**Transporter, monovalent cation:proton antiporter-2 (CPA2) family protein (SAUSA300_0911), Staphylococcus aureus**

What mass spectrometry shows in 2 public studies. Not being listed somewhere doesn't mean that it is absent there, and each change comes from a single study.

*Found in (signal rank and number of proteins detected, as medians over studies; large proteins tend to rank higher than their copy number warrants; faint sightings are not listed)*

* cultured cells [rank 960 of 1900 (2 studies)]

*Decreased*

* cells of Staphylococcus aureus USA300 LAC grown in TSB; 6 h vs 3 h of growth: 1.7× (n=4)
* cells of Staphylococcus aureus USA300 LAC grown in TSB; 16 h vs 3 h of growth: 2.2× (n=4)